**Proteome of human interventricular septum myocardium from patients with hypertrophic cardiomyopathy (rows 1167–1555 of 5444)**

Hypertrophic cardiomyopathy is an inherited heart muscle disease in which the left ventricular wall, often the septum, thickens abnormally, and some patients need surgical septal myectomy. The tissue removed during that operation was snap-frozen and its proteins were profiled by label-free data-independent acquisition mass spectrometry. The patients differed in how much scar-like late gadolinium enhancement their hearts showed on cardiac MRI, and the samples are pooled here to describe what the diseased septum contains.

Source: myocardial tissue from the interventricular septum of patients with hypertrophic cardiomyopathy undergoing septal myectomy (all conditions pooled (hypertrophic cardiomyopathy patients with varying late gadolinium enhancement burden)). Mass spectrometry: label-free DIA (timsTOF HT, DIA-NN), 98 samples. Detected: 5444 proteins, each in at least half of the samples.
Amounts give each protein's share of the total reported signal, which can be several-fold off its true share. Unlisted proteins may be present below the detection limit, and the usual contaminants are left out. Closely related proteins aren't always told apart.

• RPL14, Large ribosomal subunit protein eL14	93 ppm
• CMPK1, UMP-CMP kinase	93 ppm
• PARVA, Alpha-parvin	93 ppm
• BZW2, eIF5-mimic protein 1	93 ppm
• STX7, Syntaxin-7	93 ppm
• SEPTIN7, Septin-7	92 ppm
• NDUFAF5, Arginine-hydroxylase NDUFAF5, mitochondrial	92 ppm
• MARCKS, Myristoylated alanine-rich C-kinase substrate	92 ppm
• RALB, Ras-related protein Ral-B	92 ppm
• CA1, Carbonic anhydrase 1	92 ppm
• UBE2V1, Ubiquitin-conjugating enzyme E2 variant 1	92 ppm
• UBXN1, UBX domain-containing protein 1	92 ppm
• HRG, Histidine-rich glycoprotein	91 ppm
• LRP1, Prolow-density lipoprotein receptor-related protein 1	91 ppm
• ACTBL2, Beta-actin-like protein 2	91 ppm
• ARF4, ADP-ribosylation factor 4	91 ppm
• AFG2B, ATPase family gene 2 protein homolog B	91 ppm
• SCN5A, Sodium channel protein type 5 subunit alpha	91 ppm
• RTRAF, RNA transcription, translation and transport factor protein	91 ppm
• PSMB7, Proteasome subunit beta type-7	91 ppm
• HP, Haptoglobin	91 ppm
• PSMB5, Proteasome subunit beta type-5	91 ppm
• CTSZ, Cathepsin Z	91 ppm
• ACTR2, Actin-related protein 2	91 ppm
• PSMC3, 26S proteasome regulatory subunit 6A	91 ppm
• EML6, Echinoderm microtubule-associated protein-like 6	91 ppm
• COA6, Cytochrome c oxidase assembly factor 6 homolog	90 ppm
• RPL13A, Large ribosomal subunit protein uL13	90 ppm
• ZYX, Zyxin	90 ppm
• EIF2S1, Eukaryotic translation initiation factor 2 subunit 1	90 ppm
• EHD3, EH domain-containing protein 3	90 ppm
• TCP1, T-complex protein 1 subunit alpha	90 ppm
• AASS, Alpha-aminoadipic semialdehyde synthase, mitochondrial	90 ppm
• DKFZp686D12108, Nidogen-2	90 ppm
• DDOST, Dolichyl-diphosphooligosaccharide--protein glycosyltransferase 48 kDa subunit	90 ppm
• RPL7, Large ribosomal subunit protein uL30	90 ppm
• MFN2, Mitofusin-2	90 ppm
• CZIB, CXXC motif containing zinc binding protein	90 ppm
• FITM2, Acyl-coenzyme A diphosphatase FITM2	89 ppm
• ALYREF, THO complex subunit 4	89 ppm
• GNAS, Guanine nucleotide-binding protein G(s) subunit alpha isoforms XLas	89 ppm
• COMT, Catechol O-methyltransferase	89 ppm
• PDPR, Pyruvate dehydrogenase phosphatase regulatory subunit, mitochondrial	89 ppm
• IDH1, Isocitrate dehydrogenase [NADP] cytoplasmic	89 ppm
• RAB11B, Ras-related protein Rab-11B	89 ppm
• EMILIN2, EMILIN-2	89 ppm
• RPL38, Large ribosomal subunit protein eL38	89 ppm
• ATP1B3, Sodium/potassium-transporting ATPase subunit beta-3	89 ppm
• DYNLL1, Dynein light chain 1, cytoplasmic	89 ppm
• ARPC4, Actin-related protein 2/3 complex subunit 4	89 ppm
• RIDA, 2-iminobutanoate/2-iminopropanoate deaminase	88 ppm
• SNX3, Sorting nexin-3	88 ppm
• TMEM14C, Transmembrane protein 14C	88 ppm
• GNG5, Guanine nucleotide-binding protein G(I)/G(S)/G(O) subunit gamma-5	88 ppm
• NAPA, Alpha-soluble NSF attachment protein	88 ppm
• MRPS27, Small ribosomal subunit protein mS27	88 ppm
• FMOD, Fibromodulin	88 ppm
• CPVL, Probable serine carboxypeptidase CPVL	88 ppm
• DPYSL3, Dihydropyrimidinase-related protein 3	88 ppm
• RPN2, Dolichyl-diphosphooligosaccharide--protein glycosyltransferase subunit 2	88 ppm
• L2HGDH, L-2-hydroxyglutarate dehydrogenase, mitochondrial	88 ppm
• ITGA6, Integrin alpha-6	87 ppm
• RDH13, Retinol dehydrogenase 13	87 ppm
• CBR4, 3-oxoacyl-[acyl-carrier-protein] reductase	87 ppm
• NDUFAF4, NADH dehydrogenase [ubiquinone] 1 alpha subcomplex assembly factor 4	87 ppm
• DDX39B, Spliceosome RNA helicase DDX39B	87 ppm
• PPP5C, Serine/threonine-protein phosphatase 5	87 ppm
• BCKDHB, 2-oxoisovalerate dehydrogenase subunit beta, mitochondrial	87 ppm
• CD81, CD81 antigen	87 ppm
• RAD23A, UV excision repair protein RAD23 homolog A	87 ppm
• Q8TCX0, Delta 2-isopentenyl pyrophosphate transferase-like protein	87 ppm
• TMEM143, Transmembrane protein 143	87 ppm
• TANGO2, Transport and Golgi organization protein 2 homolog	87 ppm
• RPL28, Large ribosomal subunit protein eL28	87 ppm
• HPCAL1, Hippocalcin-like protein 1	87 ppm
• RAI14, Ankycorbin	87 ppm
• XRCC5, X-ray repair cross-complementing protein 5	87 ppm
• PPA1, Inorganic pyrophosphatase	87 ppm
• PDK2, [Pyruvate dehydrogenase (acetyl-transferring)] kinase isozyme 2, mitochondrial	86 ppm
• FLOT2, Flotillin-2	86 ppm
• NAGK, N-acetyl-D-glucosamine kinase	86 ppm
• PSME2, Proteasome activator complex subunit 2	86 ppm
• COMTD1, Catechol O-methyltransferase domain-containing protein 1	86 ppm
• EIF1, Eukaryotic translation initiation factor 1	86 ppm
• ERP44, Endoplasmic reticulum resident protein 44	86 ppm
• EIF3A, Eukaryotic translation initiation factor 3 subunit A	86 ppm
• NCEH1, Neutral cholesterol ester hydrolase 1	85 ppm
• DHRS4, Dehydrogenase/reductase SDR family member 4	85 ppm
• OMA1, Metalloendopeptidase OMA1, mitochondrial	85 ppm
• WBP2, WW domain-binding protein 2	85 ppm
• ACTR3, Actin-related protein 3	85 ppm
• HSD17B12, Very-long-chain 3-oxoacyl-CoA reductase	85 ppm
• PPP1R12C, Protein phosphatase 1 regulatory subunit 12C	85 ppm
• TMEM43, Transmembrane protein 43	85 ppm
• KHDRBS1, KH domain-containing, RNA-binding, signal transduction-associated protein 1	84 ppm
• METAP2, Methionine aminopeptidase 2	84 ppm
• CAPN2, Calpain-2 catalytic subunit	84 ppm
• RAB18, Ras-related protein Rab-18	84 ppm
• OXSR1, Serine/threonine-protein kinase OSR1	84 ppm
• A2M, Alpha-2-macroglobulin	84 ppm
• GPX1, Glutathione peroxidase 1	84 ppm
• ARL8A, ADP-ribosylation factor-like protein 8A	84 ppm
• HAS1, Hyaluronan synthase 1	84 ppm
• TXLNB, Beta-taxilin	84 ppm
• MTCH1, Mitochondrial carrier homolog 1	84 ppm
• DAPK3, Death-associated protein kinase 3	84 ppm
• RPL18A, Large ribosomal subunit protein eL20	84 ppm
• SLC27A1, Long-chain fatty acid transport protein 1	84 ppm
• TOMM22, Mitochondrial import receptor subunit TOM22 homolog	84 ppm
• LRRC59, Leucine-rich repeat-containing protein 59	84 ppm
• SIRT5, NAD-dependent protein deacylase sirtuin-5, mitochondrial	84 ppm
• GORASP2, Golgi reassembly-stacking protein 2	84 ppm
• BLVRA, Biliverdin reductase A	83 ppm
• ABAT, 4-aminobutyrate aminotransferase, mitochondrial	83 ppm
• ATIC, Bifunctional purine biosynthesis protein ATIC	83 ppm
• COPS3, COP9 signalosome complex subunit 3	83 ppm
• BST2, Bone marrow stromal antigen 2	83 ppm
• NDUFAF3, NADH dehydrogenase [ubiquinone] 1 alpha subcomplex assembly factor 3	83 ppm
• PHKA2, Phosphorylase b kinase regulatory subunit alpha, liver isoform	83 ppm
• MAN2C1, Alpha-mannosidase 2C1	83 ppm
• MRPS23, Small ribosomal subunit protein mS23	83 ppm
• CLASP1, CLIP-associating protein 1	83 ppm
• B7Z5V6, Lysosomal alpha-glucosidase	83 ppm
• CAVIN3, Caveolae-associated protein 3	83 ppm
• DNPH1, 5-hydroxymethyl-dUMP N-hydrolase	83 ppm
• TIMM9, Mitochondrial import inner membrane translocase subunit Tim9	83 ppm
• MYLK3, Myosin light chain kinase 3	83 ppm
• PFKFB2, 6-phosphofructo-2-kinase/fructose-2,6-bisphosphatase 2	82 ppm
• DDX3X, ATP-dependent RNA helicase DDX3X	82 ppm
• PITHD1, PITH domain-containing protein 1	82 ppm
• CTTN, Src substrate cortactin	82 ppm
• COQ3, Ubiquinone biosynthesis O-methyltransferase, mitochondrial	82 ppm
• PSMC2, 26S proteasome regulatory subunit 7	82 ppm
• F2, Prothrombin	82 ppm
• ALAD, Delta-aminolevulinic acid dehydratase	82 ppm
• DKFZp686J1372, Epididymis luminal protein 189	82 ppm
• TMX4, Thioredoxin-related transmembrane protein 4	81 ppm
• NIPSNAP1, Protein NipSnap homolog 1	81 ppm
• ANXA4, Annexin A4	81 ppm
• EMC1, ER membrane protein complex subunit 1	81 ppm
• H1-5, Histone H1.5	81 ppm
• TOM1L2, TOM1-like protein 2	81 ppm
• LTA4H, Leukotriene A-4 hydrolase	81 ppm
• SUMO2, Small ubiquitin-related modifier 2	81 ppm
• NIT2, Omega-amidase NIT2	81 ppm
• SH3BGRL3, SH3 domain-binding glutamic acid-rich-like protein 3	81 ppm
• SEC61A1, Protein transport protein Sec61 subunit alpha isoform 1	81 ppm
• ADPRHL1, ADP-ribosylhydrolase like 1	81 ppm
• MYH10, Myosin-10	81 ppm
• ERP29, Endoplasmic reticulum resident protein 29	81 ppm
• ATAD1, Outer mitochondrial transmembrane helix translocase	80 ppm
• CUTA, Protein CutA	80 ppm
• KDSR, 3-ketodihydrosphingosine reductase	80 ppm
• MTHFD1, C-1-tetrahydrofolate synthase, cytoplasmic	80 ppm
• ATPase, ATP synthase protein 8	80 ppm
• PSMD8, 26S proteasome non-ATPase regulatory subunit 8	80 ppm
• RAB6A, Ras-related protein Rab-6A	80 ppm
• SERPINH1, Serpin H1	80 ppm
• NAXD, ATP-dependent (S)-NAD(P)H-hydrate dehydratase	80 ppm
• NSFL1C, NSFL1 cofactor p47	80 ppm
• PCBP2, Poly(rC)-binding protein 2	79 ppm
• SYNE2, Nesprin-2	79 ppm
• COQ10B, Coenzyme Q-binding protein COQ10 homolog B, mitochondrial	79 ppm
• PREP, Prolyl endopeptidase	79 ppm
• NARS1, Asparagine--tRNA ligase, cytoplasmic	79 ppm
• SRSF4, Serine/arginine-rich splicing factor 4	79 ppm
• CAP1, Adenylyl cyclase-associated protein 1	79 ppm
• ABI3BP, Target of Nesh-SH3	79 ppm
• NUCKS1, Nuclear ubiquitous casein and cyclin-dependent kinase substrate 1	79 ppm
• YBX3, Y-box-binding protein 3	79 ppm
• MATR3, Matrin-3	78 ppm
• PHYH, Phytanoyl-CoA dioxygenase, peroxisomal	78 ppm
• STUB1, E3 ubiquitin-protein ligase CHIP	78 ppm
• KIF5B, Kinesin-1 heavy chain	78 ppm
• AKNA, Microtubule organization protein AKNA	78 ppm
• PLS3, Plastin-3	78 ppm
• TXNDC5, Thioredoxin domain-containing protein 5	78 ppm
• SCP2, Sterol carrier protein 2	78 ppm
• NONO, Non-POU domain-containing octamer-binding protein	78 ppm
• UBE2M, NEDD8-conjugating enzyme Ubc12	78 ppm
• HPRT1, Hypoxanthine-guanine phosphoribosyltransferase	78 ppm
• MGLL, Monoglyceride lipase	78 ppm
• SEC22B, Vesicle-trafficking protein SEC22b	78 ppm
• PSMA2, Proteasome subunit alpha type-2	78 ppm
• RAB5A, Ras-related protein Rab-5A	77 ppm
• PNPT1, Polyribonucleotide nucleotidyltransferase 1, mitochondrial	77 ppm
• ARPC5L, Actin-related protein 2/3 complex subunit 5-like protein	77 ppm
• LMCD1, LIM and cysteine-rich domains protein 1	77 ppm
• DNPEP, Aspartyl aminopeptidase	77 ppm
• CRIP1, Cysteine-rich protein 1	77 ppm
• GCSH, Glycine cleavage system H protein, mitochondrial	77 ppm
• OTUB1, Ubiquitin thioesterase OTUB1	77 ppm
• NDUFAF2, NADH dehydrogenase [ubiquinone] 1 alpha subcomplex assembly factor 2	77 ppm
• RARS1, Arginine--tRNA ligase, cytoplasmic	77 ppm
• ARMCX1, Armadillo repeat-containing X-linked protein 1	77 ppm
• MTARC2, Mitochondrial amidoxime reducing component 2	77 ppm
• GOLGB1, Golgin subfamily B member 1	76 ppm
• SEPTIN11, Septin-11	76 ppm
• ACAA1, 3-ketoacyl-CoA thiolase, peroxisomal	76 ppm
• PSMD13, 26S proteasome non-ATPase regulatory subunit 13	76 ppm
• RABGEF1, Rab5 GDP/GTP exchange factor	76 ppm
• TMTC3, Protein O-mannosyl-transferase TMTC3	76 ppm
• FKBP9, Peptidyl-prolyl cis-trans isomerase FKBP9	76 ppm
• H1-4, Histone H1.4	76 ppm
• FKBP2, Peptidyl-prolyl cis-trans isomerase FKBP2	76 ppm
• DDX17, Probable ATP-dependent RNA helicase DDX17	76 ppm
• THSD4, Thrombospondin type-1 domain-containing protein 4	76 ppm
• CMYA5, Cardiomyopathy-associated protein 5	75 ppm
• LRRC47, Leucine-rich repeat-containing protein 47	75 ppm
• GNA11, Guanine nucleotide-binding protein subunit alpha-11	75 ppm
• PSMD7, 26S proteasome non-ATPase regulatory subunit 7	75 ppm
• EIF3D, Eukaryotic translation initiation factor 3 subunit D	75 ppm
• SET, Protein SET	75 ppm
• ATPAF1, ATP synthase mitochondrial F1 complex assembly factor 1	75 ppm
• PGP, Glycerol-3-phosphate phosphatase	75 ppm
• GK, Glycerol kinase	75 ppm
• APEH, Acylamino-acid-releasing enzyme	75 ppm
• EIF3B, Eukaryotic translation initiation factor 3 subunit B	75 ppm
• SNRNP70, U1 small nuclear ribonucleoprotein 70 kDa	75 ppm
• ACAD9, Complex I assembly factor ACAD9, mitochondrial	75 ppm
• STRAP, Serine-threonine kinase receptor-associated protein	75 ppm
• RPS23, Small ribosomal subunit protein uS12	75 ppm
• MAP1A, Microtubule-associated protein 1A	74 ppm
• ADH1B, All-trans-retinol dehydrogenase [NAD(+)] ADH1B	74 ppm
• SERPINB1, Leukocyte elastase inhibitor	74 ppm
• TMED9, Transmembrane emp24 domain-containing protein 9	74 ppm
• TECTA, Alpha-tectorin	74 ppm
• AP2A1, AP-2 complex subunit alpha-1	74 ppm
• SRP14, Signal recognition particle 14 kDa protein	74 ppm
• AAMDC, Mth938 domain-containing protein	74 ppm
• BST1, ADP-ribosyl cyclase/cyclic ADP-ribose hydrolase 2	74 ppm
• PROS1, Vitamin K-dependent protein S	74 ppm
• SEC24B, Protein transport protein Sec24B	74 ppm
• C4B, Complement C4-B	73 ppm
• SCARB2, Lysosome membrane protein 2	73 ppm
• ATAD3A, ATPase family AAA domain-containing protein 3A	73 ppm
• MRPS22, Small ribosomal subunit protein mS22	73 ppm
• VWF, von Willebrand factor	73 ppm
• XRCC6, X-ray repair cross-complementing protein 6	73 ppm
• RRAS2, Ras-related protein R-Ras2	73 ppm
• NIBAN2, Protein Niban 2	73 ppm
• CHP1, Calcineurin B homologous protein 1	73 ppm
• OBSL1, Obscurin-like protein 1	73 ppm
• COPS7A, COP9 signalosome complex subunit 7a	73 ppm
• CD9, CD9 antigen	73 ppm
• FSCN1, Fascin	73 ppm
• UBE3A, Ubiquitin-protein ligase E3A	73 ppm
• VPS29, Vacuolar protein sorting-associated protein 29	72 ppm
• PDXK, Pyridoxal kinase	72 ppm
• SORBS3, Vinexin	72 ppm
• CCDC144A, Coiled-coil domain-containing protein 144A	72 ppm
• S100A9, Protein S100-A9	72 ppm
• C9, Complement component C9	72 ppm
• CP, Ceruloplasmin	72 ppm
• CCDC90B, Coiled-coil domain-containing protein 90B, mitochondrial	72 ppm
• SLC27A6, Long-chain fatty acid transport protein 6	72 ppm
• ENSA, Alpha-endosulfine	72 ppm
• COPS4, COP9 signalosome complex subunit 4	72 ppm
• CLGN, Calmegin	72 ppm
• RTN2, Reticulon-2	72 ppm
• MAGT1, Dolichyl-diphosphooligosaccharide--protein glycosyltransferase subunit MAGT1	72 ppm
• MYH1, Myosin-1	71 ppm
• CHCHD7, Coiled-coil-helix-coiled-coil-helix domain-containing protein 7	71 ppm
• DKFZp781E0833, Uncharacterized protein DKFZp781E0833	71 ppm
• RPS17, Small ribosomal subunit protein eS17	71 ppm
• PSMC6, 26S proteasome regulatory subunit 10B	71 ppm
• TNPO1, Transportin-1	71 ppm
• VMA21, Vacuolar ATPase assembly integral membrane protein VMA21	71 ppm
• TMX3, Protein disulfide-isomerase TMX3	71 ppm
• CSNK2A1, Casein kinase II subunit alpha	70 ppm
• TRIM54, Tripartite motif-containing protein 54	70 ppm
• PFDN6, Prefoldin subunit 6	70 ppm
• SLC44A2, Choline transporter-like protein 2	70 ppm
• CD34, Hematopoietic progenitor cell antigen CD34	70 ppm
• PTGFRN, Prostaglandin F2 receptor negative regulator	70 ppm
• SDCBP, Syntenin-1	70 ppm
• TECR, Very-long-chain enoyl-CoA reductase	70 ppm
• CA4, Carbonic anhydrase 4	70 ppm
• CDIPT, CDP-diacylglycerol--inositol 3-phosphatidyltransferase	70 ppm
• VPS25, Vacuolar protein-sorting-associated protein 25	70 ppm
• PDIA4, Protein disulfide-isomerase A4	70 ppm
• IL18R1, Interleukin-18 receptor 1	69 ppm
• SYNJ2BP, Synaptojanin-2-binding protein	69 ppm
• CCT6B, T-complex protein 1 subunit zeta-2	69 ppm
• UBE2Z, Ubiquitin-conjugating enzyme E2 Z	69 ppm
• SPCS2, Signal peptidase complex subunit 2	69 ppm
• TSG101, Tumor susceptibility gene 101 protein	69 ppm
• MRPS28, Small ribosomal subunit protein bS1m	69 ppm
• RUVBL2, RuvB-like 2	69 ppm
• SPHKAP, A-kinase anchor protein SPHKAP	69 ppm
• APOD, Apolipoprotein D	69 ppm
• DYNC1LI2, Cytoplasmic dynein 1 light intermediate chain 2	69 ppm
• DNAJC19, Mitochondrial import inner membrane translocase subunit TIM14	69 ppm
• TWF2, Twinfilin-2	69 ppm
• LEMD2, LEM domain-containing protein 2	69 ppm
• EPDR1, Mammalian ependymin-related protein 1	69 ppm
• PPT1, Palmitoyl-protein thioesterase 1	69 ppm
• TIMM50, Mitochondrial import inner membrane translocase subunit TIM50	69 ppm
• MRPS26, Small ribosomal subunit protein mS26	68 ppm
• EIF2S3, Eukaryotic translation initiation factor 2 subunit 3	68 ppm
• FITM1, Fat storage-inducing transmembrane protein 1	68 ppm
• CSRP1, Cysteine and glycine-rich protein 1	68 ppm
• RCC2, Protein RCC2	68 ppm
• PFDN1, Prefoldin subunit 1	68 ppm
• RPL32, Large ribosomal subunit protein eL32	68 ppm
• CDK5RAP3, CDK5 regulatory subunit-associated protein 3	68 ppm
• TIMM8B, Mitochondrial import inner membrane translocase subunit Tim8 B	68 ppm
• PABPC4, Polyadenylate-binding protein 4	68 ppm
• GLS, Glutaminase kidney isoform, mitochondrial	68 ppm
• PRKDC, DNA-dependent protein kinase catalytic subunit	68 ppm
• MAT2A, S-adenosylmethionine synthase isoform type-2	68 ppm
• SDR39U1, Epimerase family protein SDR39U1	67 ppm
• PSMB3, Proteasome subunit beta type-3	67 ppm
• APOC1, Apolipoprotein C-I	67 ppm
• VPS35, Vacuolar protein sorting-associated protein 35	67 ppm
• IGHV3-72, Immunoglobulin heavy variable 3-72	67 ppm
• PRDX4, Peroxiredoxin-4	67 ppm
• UBE2I, SUMO-conjugating enzyme UBC9	67 ppm
• HNRNPDL, Heterogeneous nuclear ribonucleoprotein D-like	67 ppm
• SNX2, Sorting nexin-2	67 ppm
• SEC63, Translocation protein SEC63 homolog	67 ppm
• SGTA, Small glutamine-rich tetratricopeptide repeat-containing protein alpha	67 ppm
• FXN, Frataxin, mitochondrial	67 ppm
• TAPBP, Tapasin	67 ppm
• SND1, Staphylococcal nuclease domain-containing protein 1	67 ppm
• DMAC2L, ATP synthase subunit s, mitochondrial	67 ppm
• PARP1, Poly [ADP-ribose] polymerase 1	67 ppm
• PPP2R2A, Serine/threonine-protein phosphatase 2A 55 kDa regulatory subunit B alpha isoform	67 ppm
• MSI2, RNA-binding protein Musashi homolog 2	67 ppm
• RUVBL1, RuvB-like 1	67 ppm
• UACA, Uveal autoantigen with coiled-coil domains and ankyrin repeats	67 ppm
• HDGFL3, Hepatoma-derived growth factor-related protein 3	67 ppm
• RPL24, Large ribosomal subunit protein eL24	67 ppm
• SAMHD1, Deoxynucleoside triphosphate triphosphohydrolase SAMHD1	67 ppm
• EPM2A, Laforin	66 ppm
• PODXL, Podocalyxin	66 ppm
• HARS2, Histidine--tRNA ligase, mitochondrial	66 ppm
• PSMD6, 26S proteasome non-ATPase regulatory subunit 6	66 ppm
• CD44, CD44 antigen	66 ppm
• SH3GLB1, Endophilin-B1	66 ppm
• DDX60, Probable ATP-dependent RNA helicase DDX60	66 ppm
• TPD52L2, Tumor protein D54	66 ppm
• HSD17B4, Peroxisomal multifunctional enzyme type 2	66 ppm
• PLGRKT, Plasminogen receptor (KT)	66 ppm
• FXR1, RNA-binding protein FXR1	66 ppm
• LNPK, Endoplasmic reticulum junction formation protein lunapark	66 ppm
• FILIP1, Filamin-A-interacting protein 1	66 ppm
• TAX1BP3, Tax1-binding protein 3	65 ppm
• PTGR1, Prostaglandin reductase 1	65 ppm
• DSC2, Desmocollin-2	65 ppm
• RBM24, RNA-binding protein 24	65 ppm
• MRPS6, Small ribosomal subunit protein bS6m	65 ppm
• NUCB1, Nucleobindin-1	65 ppm
• PFDN2, Prefoldin subunit 2	65 ppm
• VPS28, Vacuolar protein sorting-associated protein 28 homolog	65 ppm
• TFG, Protein TFG	65 ppm
• PABPC1, Polyadenylate-binding protein 1	65 ppm
• SPRYD4, SPRY domain-containing protein 4	65 ppm
• PPP2R5A, Serine/threonine-protein phosphatase 2A 56 kDa regulatory subunit alpha isoform	65 ppm
• CMC4, Cx9C motif-containing protein 4	65 ppm
• MARS1, Methionine--tRNA ligase, cytoplasmic	65 ppm
• ARHGDIB, Rho GDP-dissociation inhibitor 2	65 ppm
• AZGP1, Zinc-alpha-2-glycoprotein	65 ppm
• IQGAP1, Ras GTPase-activating-like protein IQGAP1	65 ppm
• IMPDH2, Inosine-5'-monophosphate dehydrogenase 2	65 ppm
• SMYD2, N-lysine methyltransferase SMYD2	65 ppm
• IARS1, Isoleucine--tRNA ligase, cytoplasmic	65 ppm
• MUT, Methylmalonyl-CoA mutase, mitochondrial	64 ppm
• GATM, Glycine amidinotransferase, mitochondrial	64 ppm
• PARS2, Probable proline--tRNA ligase, mitochondrial	64 ppm
• NUDT16, U8 snoRNA-decapping enzyme	64 ppm
• NUDC, Nuclear migration protein nudC	64 ppm
• PRPF8, Pre-mRNA-processing-splicing factor 8	64 ppm
• NIT1, Deaminated glutathione amidase	64 ppm
• ABCB7, Iron-sulfur clusters transporter ABCB7, mitochondrial	64 ppm
• COL5A3, Collagen alpha-3(V) chain	64 ppm
• SLC12A7, Solute carrier family 12 member 7	64 ppm
• NANS, N-acetylneuraminate-9-phosphate synthase	64 ppm
• NEK7, Serine/threonine-protein kinase Nek7	64 ppm
• COQ10A, Coenzyme Q-binding protein COQ10 homolog A, mitochondrial	64 ppm
• MTX1, Metaxin-1	64 ppm
• LNPEP, Leucyl-cystinyl aminopeptidase	64 ppm
• TOMM40, Mitochondrial import receptor subunit TOM40 homolog	63 ppm
• F13A1, Coagulation factor XIII A chain	63 ppm
• PDCD5, Programmed cell death protein 5	63 ppm
• MRPL12, Large ribosomal subunit protein bL12m	63 ppm
• FN3KRP, Ketosamine-3-kinase	63 ppm
• CD47, Leukocyte surface antigen CD47	63 ppm
• ADSS1, Adenylosuccinate synthetase isozyme 1	63 ppm